Title: Equus caballus COQ6 – coenzyme Q6 monooxygenase

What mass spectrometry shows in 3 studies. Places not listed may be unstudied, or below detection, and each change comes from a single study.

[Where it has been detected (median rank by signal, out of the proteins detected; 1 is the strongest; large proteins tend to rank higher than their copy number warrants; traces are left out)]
* right ventricle  #380 of 4600 (1 study)
* left ventricle  #390 of 3600 (2 studies, 310 to 470)
* right atrium  #480 of 3900 (2 studies, 400 to 560)
* left atrium  #540 of 3100 (3 studies, 420 to 710)